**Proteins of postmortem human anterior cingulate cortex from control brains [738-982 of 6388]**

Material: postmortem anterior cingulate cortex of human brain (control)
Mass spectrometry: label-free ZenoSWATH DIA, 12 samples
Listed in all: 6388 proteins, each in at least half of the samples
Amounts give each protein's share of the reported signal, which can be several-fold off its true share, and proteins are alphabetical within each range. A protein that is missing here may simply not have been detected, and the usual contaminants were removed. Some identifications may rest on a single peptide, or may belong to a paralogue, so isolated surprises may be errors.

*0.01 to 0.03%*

| symbol | accession | name |
| --- | --- | --- |
| ABCD3 | P28288 | ATP-binding cassette sub-family D member 3 |
| ABR | Q12979 | Active breakpoint cluster region-related protein |
| ACADVL | P49748 | Very long-chain specific acyl-CoA dehydrogenase, mitochondrial |
| ACLY | P53396 | ATP-citrate synthase |
| ACOT9 | Q9Y305 | Acyl-coenzyme A thioesterase 9, mitochondrial |
| ACTN2 | P35609 | Alpha-actinin-2 |
| ACYP2 | P14621 | Acylphosphatase-2 |
| AFG3L2 | Q9Y4W6 | Mitochondrial inner membrane m-AAA protease component AFG3L2 |
| AGK | Q53H12 | Acylglycerol kinase, mitochondrial |
| AHCYL1 | O43865 | S-adenosylhomocysteine hydrolase-like protein 1 |
| AHSA1 | O95433 | Activator of 90 kDa heat shock protein ATPase homolog 1 |
| AKAP12 | Q02952 | A-kinase anchor protein 12 |
| AKR1A1 | P14550 | Aldo-keto reductase family 1 member A1 |
| AKR7A2 | O43488 | Aflatoxin B1 aldehyde reductase member 2 |
| ALAD | P13716 | Delta-aminolevulinic acid dehydratase |
| ALCAM | Q13740 | CD166 antigen |
| ANXA2 | P07355 | Annexin A2 |
| AP1B1 | Q10567 | AP-1 complex subunit beta-1 |
| AP1G1 | O43747 | AP-1 complex subunit gamma-1 |
| AP3B2 | Q13367 | AP-3 complex subunit beta-2 |
| AP3D1 | O14617 | AP-3 complex subunit delta-1 |
| AP3M2 | P53677 | AP-3 complex subunit mu-2 |
| APP | P05067 | Amyloid-beta precursor protein |
| ARFGAP1 | Q8N6T3 | ADP-ribosylation factor GTPase-activating protein 1 |
| ARL3 | P36405 | ADP-ribosylation factor-like protein 3 |
| ARL6IP1 | Q15041 | ADP-ribosylation factor-like protein 6-interacting protein 1 |
| ARL8A | Q96BM9 | ADP-ribosylation factor-like protein 8A |
| ASAH1 | Q13510 | Acid ceramidase |
| ASIC1 | P78348 | Acid-sensing ion channel 1 |
| ASS1 | P00966 | Argininosuccinate synthase |
| ATIC | P31939 | Bifunctional purine biosynthesis protein ATIC |
| ATP5PD | O75947 | ATP synthase peripheral stalk subunit d, mitochondrial |
| ATP6V1F | Q16864 | V-type proton ATPase subunit F |
| BAIAP2 | Q9UQB8 | BAR/IMD domain-containing adapter protein 2 |
| BDH2 | Q9BUT1 | Dehydrogenase/reductase SDR family member 6 |
| BLVRB | P30043 | Flavin reductase (NADPH) |
| BRI3BP | Q8WY22 | BRI3-binding protein |
| CAMK1D | Q8IU85 | Calcium/calmodulin-dependent protein kinase type 1D |
| CAPN1 | P07384 | Calpain-1 catalytic subunit |
| CAPNS1 | P04632 | Calpain small subunit 1 |
| CAPZA1 | P52907 | F-actin-capping protein subunit alpha-1 |
| CASKIN1 | Q8WXD9 | Caskin-1 |
| CDC37 | Q16543 | Hsp90 co-chaperone Cdc37 |
| CDH13 | P55290 | Cadherin-13 |
| CDIP1 | Q9H305 | Cell death-inducing p53-target protein 1 |
| CDS2 | O95674 | Phosphatidate cytidylyltransferase 2 |
| CHCHD3 | Q9NX63 | MICOS complex subunit MIC19 |
| CHL1 | O00533 | Neural cell adhesion molecule L1-like protein |
| CMPK1 | P30085 | UMP-CMP kinase |
| CNTNAP2 | Q9UHC6 | Contactin-associated protein-like 2 |
| CORO2B | Q9UQ03 | Coronin-2B |
| CPNE5 | Q9HCH3 | Copine-5 |
| CRAT | P43155 | Carnitine O-acetyltransferase |
| CRYL1 | Q9Y2S2 | Lambda-crystallin homolog |
| CTSB | P07858 | Cathepsin B |
| CTTN | Q14247 | Src substrate cortactin |
| CUL3 | Q13618 | Cullin-3 |
| CUL5 | Q93034 | Cullin-5 |
| CUTA | O60888 | Protein CutA |
| DARS1 | P14868 | Aspartate--tRNA ligase, cytoplasmic |
| DCTN1 | Q14203 | Dynactin subunit 1 |
| DCXR | Q7Z4W1 | L-xylulose reductase |
| DDX39B | Q13838 | Spliceosome RNA helicase DDX39B |
| DNAJA1 | P31689 | DnaJ homolog subfamily A member 1 |
| DNM2 | P50570 | Dynamin-2 |
| DST | Q03001 | Dystonin |
| DYNLL2 | Q96FJ2 | Dynein light chain 2, cytoplasmic |
| ECHDC2 | Q86YB7 | Enoyl-CoA hydratase domain-containing protein 2, mitochondrial |
| EFHD2 | Q96C19 | EF-hand domain-containing protein D2 |
| EIF4A1 | P60842 | Eukaryotic initiation factor 4A-I |
| ENDOD1 | O94919 | Endonuclease domain-containing 1 protein |
| EPB41L2 | O43491 | Band 4.1-like protein 2 |
| EPN1 | Q9Y6I3 | Epsin-1 |
| EPRS1 | P07814 | Bifunctional glutamate/proline--tRNA ligase |
| ERI3 | O43414 | ERI1 exoribonuclease 3 |
| F3 | P13726 | Tissue factor |
| FARSA | Q9Y285 | Phenylalanine--tRNA ligase alpha subunit |
| FASN | P49327 | Fatty acid synthase |
| FDPS | P14324 | Farnesyl pyrophosphate synthase |
| FGG | P02679 | Fibrinogen gamma chain |
| FIS1 | Q9Y3D6 | Mitochondrial fission 1 protein |
| FKBP4 | Q02790 | Peptidyl-prolyl cis-trans isomerase FKBP4 |
| FXYD6 | Q9H0Q3 | FXYD domain-containing ion transport regulator 6 |
| FYN | P06241 | Tyrosine-protein kinase Fyn |
| GABRA1 | P14867 | Gamma-aminobutyric acid receptor subunit alpha-1 |
| GABRB2 | P47870 | Gamma-aminobutyric acid receptor subunit beta-2 |
| GANAB | Q14697 | Neutral alpha-glucosidase AB |
| GARS1 | P41250 | Glycine--tRNA ligase |
| GDAP1L1 | Q96MZ0 | Ganglioside-induced differentiation-associated protein 1-like 1 |
| GIT1 | Q9Y2X7 | ARF GTPase-activating protein GIT1 |
| GNB4 | Q9HAV0 | Guanine nucleotide-binding protein subunit beta-4 |
| GNPDA1 | P46926 | Glucosamine-6-phosphate deaminase 1 |
| GPHN | Q9NQX3 | Gephyrin |
| GPX1 | P07203 | Glutathione peroxidase 1 |
| GRIA2 | P42262 | Glutamate receptor 2 |
| H1-0 | P07305 | Histone H1.0 |
| H2AZ1/H2AZ2 | P0C0S5 | Histone H2A.Z |
| HEPACAM | Q14CZ8 | Hepatic and glial cell adhesion molecule |
| HIBCH | Q6NVY1 | 3-hydroxyisobutyryl-CoA hydrolase, mitochondrial |
| HNRNPA1 | P09651 | Heterogeneous nuclear ribonucleoprotein A1 |
| HNRNPA3 | P51991 | Heterogeneous nuclear ribonucleoprotein A3 |
| HNRNPL | P14866 | Heterogeneous nuclear ribonucleoprotein L |
| HP | P00738 | Haptoglobin |
| HP1BP3 | Q5SSJ5 | Heterochromatin protein 1-binding protein 3 |
| HPCAL4 | Q9UM19 | Hippocalcin-like protein 4 |
| HSDL1 | Q3SXM5 | Inactive hydroxysteroid dehydrogenase-like protein 1 |
| HSDL2 | Q6YN16 | Hydroxysteroid dehydrogenase-like protein 2 |
| HSPA12B | Q96MM6 | Heat shock 70 kDa protein 12B |
| HSPA4L | O95757 | Heat shock 70 kDa protein 4L |
| ISOC1 | Q96CN7 | Isochorismatase domain-containing protein 1 |
| JAM3 | Q9BX67 | Junctional adhesion molecule C |
| KCNAB2 | Q13303 | Voltage-gated potassium channel subunit beta-2 |
| KIAA0513 | O60268 | Uncharacterized protein KIAA0513 |
| KIF5B | P33176 | Kinesin-1 heavy chain |
| KIF5C | O60282 | Kinesin heavy chain isoform 5C |
| LAMC1 | P11047 | Laminin subunit gamma-1 |
| LAMP2 | P13473 | Lysosome-associated membrane glycoprotein 2 |
| LGALSL | Q3ZCW2 | Galectin-related protein |
| LHPP | Q9H008 | Phospholysine phosphohistidine inorganic pyrophosphate phosphatase |
| LIN7A | O14910 | Protein lin-7 homolog A |
| LONP1 | P36776 | Lon protease homolog, mitochondrial |
| LTA4H | P09960 | Leukotriene A-4 hydrolase |
| MACF1 | Q9UPN3 | Microtubule-actin cross-linking factor 1, isoforms 1/2/3/4/5 |
| MAP2K4 | P45985 | Dual specificity mitogen-activated protein kinase kinase 4 |
| MAPRE1 | Q15691 | Microtubule-associated protein RP/EB family member 1 |
| ME2 | P23368 | NAD-dependent malic enzyme, mitochondrial |
| MICOS10 | Q5TGZ0 | MICOS complex subunit MIC10 |
| MINK1 | Q8N4C8 | Misshapen-like kinase 1 |
| MRAS | O14807 | Ras-related protein M-Ras |
| MT-ND2 | P03891 | NADH-ubiquinone oxidoreductase chain 2 |
| MTCH1 | Q9NZJ7 | Mitochondrial carrier homolog 1 |
| MTHFD1 | P11586 | C-1-tetrahydrofolate synthase, cytoplasmic |
| NAGK | Q9UJ70 | N-acetyl-D-glucosamine kinase |
| NAP1L1 | P55209 | Nucleosome assembly protein 1-like 1 |
| NAXD | Q8IW45 | ATP-dependent (S)-NAD(P)H-hydrate dehydratase |
| NCALD | P61601 | Neurocalcin-delta |
| NCEH1 | Q6PIU2 | Neutral cholesterol ester hydrolase 1 |
| NCS1 | P62166 | Neuronal calcium sensor 1 |
| NDUFA12 | Q9UI09 | NADH dehydrogenase [ubiquinone] 1 alpha subcomplex subunit 12 |
| NDUFB10 | O96000 | NADH dehydrogenase [ubiquinone] 1 beta subcomplex subunit 10 |
| NDUFS4 | O43181 | NADH dehydrogenase [ubiquinone] iron-sulfur protein 4, mitochondrial |
| NDUFS8 | O00217 | NADH dehydrogenase [ubiquinone] iron-sulfur protein 8, mitochondrial |
| NECAB1 | Q8N987 | N-terminal EF-hand calcium-binding protein 1 |
| NECTIN1 | Q15223 | Nectin-1 |
| NRN1 | Q9NPD7 | Neuritin |
| NRXN1 | Q9ULB1 | Neurexin-1 |
| NTRK2 | Q16620 | BDNF/NT-3 growth factors receptor |
| NUDCD3 | Q8IVD9 | NudC domain-containing protein 3 |
| OGDHL | Q9ULD0 | 2-oxoglutarate dehydrogenase-like, mitochondrial |
| OLA1 | Q9NTK5 | Obg-like ATPase 1 |
| OXR1 | Q8N573 | Oxidation resistance protein 1 |
| PA2G4 | Q9UQ80 | Proliferation-associated protein 2G4 |
| PAICS | P22234 | Bifunctional phosphoribosylaminoimidazole carboxylase/phosphoribosylaminoimidazole succinocarboxamide synthetase |
| PC | P11498 | Pyruvate carboxylase, mitochondrial |
| PCSK1N | Q9UHG2 | ProSAAS |
| PDCD6IP | Q8WUM4 | Programmed cell death 6-interacting protein |
| PDE1A | P54750 | Dual specificity calcium/calmodulin-dependent 3',5'-cyclic nucleotide phosphodiesterase 1A |
| PDE2A | O00408 | cGMP-dependent 3',5'-cyclic phosphodiesterase |
| PEX5L | Q8IYB4 | PEX5-related protein |
| PGLS | O95336 | 6-phosphogluconolactonase |
| PIK3C3 | Q8NEB9 | Phosphatidylinositol 3-kinase catalytic subunit type 3 |
| PIP4K2B | P78356 | Phosphatidylinositol 5-phosphate 4-kinase type-2 beta |
| PIP4K2C | Q8TBX8 | Phosphatidylinositol 5-phosphate 4-kinase type-2 gamma |
| PLD3 | Q8IV08 | 5'-3' exonuclease PLD3 |
| PLPP3 | O14495 | Phospholipid phosphatase 3 |
| PLXNA1 | Q9UIW2 | Plexin-A1 |
| PMP2 | P02689 | Myelin P2 protein |
| POTEI | P0CG38 | POTE ankyrin domain family member I |
| PPME1 | Q9Y570 | Protein phosphatase methylesterase 1 |
| PRAF2 | O60831 | PRA1 family protein 2 |
| PREP | P48147 | Prolyl endopeptidase |
| PREPL | Q4J6C6 | Prolyl endopeptidase-like |
| PRKCA | P17252 | Protein kinase C alpha type |
| PRKCSH | P14314 | Glucosidase 2 subunit beta |
| PSMA3 | P25788 | Proteasome subunit alpha type-3 |
| PSMB1 | P20618 | Proteasome subunit beta type-1 |
| PSMB6 | P28072 | Proteasome subunit beta type-6 |
| PSMC1 | P62191 | 26S proteasome regulatory subunit 4 |
| PSMC3 | P17980 | 26S proteasome regulatory subunit 6A |
| PSMC5 | P62195 | 26S proteasome regulatory subunit 8 |
| PTGES3 | Q15185 | Prostaglandin E synthase 3 |
| PTPN11 | Q06124 | Tyrosine-protein phosphatase non-receptor type 11 |
| PYGM | P11217 | Glycogen phosphorylase, muscle form |
| RAB21 | Q9UL25 | Ras-related protein Rab-21 |
| RAB27B | O00194 | Ras-related protein Rab-27B |
| RAB5A | P20339 | Ras-related protein Rab-5A |
| RAB5C | P51148 | Ras-related protein Rab-5C |
| RAD23B | P54727 | UV excision repair protein RAD23 homolog B |
| RAP1GDS1 | P52306 | Rap1 GTPase-GDP dissociation stimulator 1 |
| RHOG | P84095 | Rho-related GTP-binding protein RhoG |
| RPL14 | P50914 | Large ribosomal subunit protein eL14 |
| RPL15 | P61313 | Large ribosomal subunit protein eL15 |
| RPL18 | Q07020 | Large ribosomal subunit protein eL18 |
| RPL23 | P62829 | Large ribosomal subunit protein uL14 |
| RPL3 | P39023 | Large ribosomal subunit protein uL3 |
| RPL8 | P62917 | Large ribosomal subunit protein uL2 |
| RPLP0 | P05388 | Large ribosomal subunit protein uL10 |
| RPS14 | P62263 | Small ribosomal subunit protein uS11 |
| RPS2 | P15880 | Small ribosomal subunit protein uS5 |
| RPS3A | P61247 | Small ribosomal subunit protein eS1 |
| RPS4X | P62701 | Small ribosomal subunit protein eS4, X isoform |
| RPS5 | P46782 | Small ribosomal subunit protein uS7 |
| RPS8 | P62241 | Small ribosomal subunit protein eS8 |
| S100B | P04271 | Protein S100-B |
| SACM1L | Q9NTJ5 | Phosphatidylinositol-3-phosphatase SAC1 |
| SAMM50 | Q9Y512 | Sorting and assembly machinery component 50 homolog |
| SBDS | Q9Y3A5 | Ribosome maturation protein SBDS |
| SCARB2 | Q14108 | Lysosome membrane protein 2 |
| SEPTIN4 | O43236 | Septin-4 |
| SERPINA3 | P01011 | Alpha-1-antichymotrypsin |
| SERPINB6 | P35237 | Serpin B6 |
| SFPQ | P23246 | Splicing factor, proline- and glutamine-rich |
| SH3GL1 | Q99961 | Endophilin-A2 |
| SLC1A4 | P43007 | Neutral amino acid transporter A |
| SLC44A1 | Q8WWI5 | Choline transporter-like protein 1 |
| SLC6A11 | P48066 | Sodium- and chloride-dependent GABA transporter 3 |
| SLC7A5 | Q01650 | Large neutral amino acids transporter small subunit 1 |
| SNRNP200 | O75643 | U5 small nuclear ribonucleoprotein 200 kDa helicase |
| SNTA1 | Q13424 | Alpha-1-syntrophin |
| SNTB1 | Q13884 | Beta-1-syntrophin |
| SRM | P19623 | Spermidine synthase |
| SRSF4 | Q08170 | Serine/arginine-rich splicing factor 4 |
| SSBP1 | Q04837 | Single-stranded DNA-binding protein, mitochondrial |
| STK39 | Q9UEW8 | STE20/SPS1-related proline-alanine-rich protein kinase |
| STOM | P27105 | Stomatin |
| STRAP | Q9Y3F4 | Serine-threonine kinase receptor-associated protein |
| STX12 | Q86Y82 | Syntaxin-12 |
| STXBP6 | Q8NFX7 | Syntaxin-binding protein 6 |
| TBC1D24 | Q9ULP9 | TBC1 domain family member 24 |
| TMT1A | Q9H8H3 | Thiol S-methyltransferase TMT1A |
| TMX4 | Q9H1E5 | Thioredoxin-related transmembrane protein 4 |
| TOLLIP | Q9H0E2 | Toll-interacting protein |
| TOM1L2 | Q6ZVM7 | TOM1-like protein 2 |
| TPRG1L | Q5T0D9 | Tumor protein p63-regulated gene 1-like protein |
| TRAPPC5 | Q8IUR0 | Trafficking protein particle complex subunit 5 |
| TRIM2 | Q9C040 | Tripartite motif-containing protein 2 |
| TXNL1 | O43396 | Thioredoxin-like protein 1 |
| UBE2M | P61081 | NEDD8-conjugating enzyme Ubc12 |
| UTRN | P46939 | Utrophin |
| VAPB | O95292 | Vesicle-associated membrane protein-associated protein B/C |
| VPS26B | Q4G0F5 | Vacuolar protein sorting-associated protein 26B |
| VTA1 | Q9NP79 | Vacuolar protein sorting-associated protein VTA1 homolog |
| XPO1 | O14980 | Exportin-1 |
| XRCC5 | P13010 | X-ray repair cross-complementing protein 5 |
| YKT6 | O15498 | Synaptobrevin homolog YKT6 |